Title: Chaperone protein dnaK (dnaK), Phaeodactylum tricornutum [A0T0H7]

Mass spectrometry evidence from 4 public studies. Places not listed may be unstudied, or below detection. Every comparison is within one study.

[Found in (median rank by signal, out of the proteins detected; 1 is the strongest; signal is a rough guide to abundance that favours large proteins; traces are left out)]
  cultured cells (Phaeodactylum tricornutum with Marinobacter sp.) — rank 25 of 4300 (1 study)
  cultured cells (Phaeodactylum tricornutum with Rhodophyticola sp.) — rank 29 of 4600 (1 study)
  cultured cells — rank 78 of 3100 (4 studies, 25 to 160)

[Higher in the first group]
  CpFTSY knockout vs wild type, both acclimated to medium light — Phaeodactylum tricornutum cells acclimated to medium light (200 umol photons m-2 s-1) — 2.9× (n=5)